**Arabidopsis thaliana At4g02370 (AT4g02370 protein)**

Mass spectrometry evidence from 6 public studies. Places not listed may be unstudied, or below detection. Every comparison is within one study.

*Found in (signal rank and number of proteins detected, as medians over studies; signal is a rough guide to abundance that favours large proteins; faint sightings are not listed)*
rosette	rank 2000 of 4600 (2 studies, 1800 to 2200)
whole plant	rank 2900 of 6300 (3 studies, 1900 to 3500)

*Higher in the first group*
leaves of 28-day-old Arabidopsis thaliana plants | pNHP2 line vs wild type | 1.7x (n=3)